## Mus musculus Keratin, type II cytoskeletal 6B (Krt6b)

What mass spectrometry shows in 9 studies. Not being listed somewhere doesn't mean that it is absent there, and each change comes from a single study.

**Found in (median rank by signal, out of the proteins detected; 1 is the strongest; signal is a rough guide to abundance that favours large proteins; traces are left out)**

* saliva — #10 of 2700 (1 study)
* cornea (Mus musculus with Homo sapiens) — #28 of 830 (1 study)
* tear fluid — #34 of 1100 (1 study)
* cornea — #40 of 1000 (2 studies, 25 to 56)
* oral lavage — #47 of 200 (1 study)
* forepaw — #410 of 3500 (1 study)
* back skin — #1100 of 3600 (1 study)

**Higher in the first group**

* RDEB vs wild type, 3-4 weeks old — forepaws of mice — 8.6-fold (n=3)
* RDEB vs wild type, 10 weeks old — forepaws of mice — 5.2-fold (n=3)
* 14-week-old vs 4-week-old females — paw skin (dermis and epidermis) of C57BL/6J mice — 4.6-fold (n=4)
* imiquimod with vehicle gel vs vehicle gel only — back skin of adult mice — 72-fold (n=6)

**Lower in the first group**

* old vs young — back skin of mice — 5.6-fold (n=4)
* anti-IL-17RA antibody vs vehicle gel, both with imiquimod — back skin of adult mice — 1.8-fold (n=6)